## VPS13C (Vacuolar protein sorting 13 homolog C), Macaca fascicularis [A0A2K5U9C3]

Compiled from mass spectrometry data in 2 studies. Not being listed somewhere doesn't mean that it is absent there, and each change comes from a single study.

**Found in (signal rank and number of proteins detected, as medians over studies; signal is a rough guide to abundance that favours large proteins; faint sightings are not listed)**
spinal cord | #720 of 5200 (1 study)
cerebral cortex | #1000 of 5300 (1 study)
liver | #2700 of 4300 (1 study)